**Transmembrane protein 53 (C09B8.4), Caenorhabditis elegans**

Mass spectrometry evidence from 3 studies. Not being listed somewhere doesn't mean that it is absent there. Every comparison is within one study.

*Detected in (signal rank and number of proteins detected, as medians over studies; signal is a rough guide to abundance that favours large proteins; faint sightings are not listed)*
- intestine [#1300 of 1800 (1 study)]
- young adult [#3300 of 4900 (1 study)]
- whole animal [#4200 of 6000 (1 study)]

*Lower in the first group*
- ufd-3 mutant vs wild type — whole Caenorhabditis elegans worms — 1.5× (n=3)

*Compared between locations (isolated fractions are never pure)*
- gonad vs intestine — Caenorhabditis elegans — quantified only in intestine (n=3)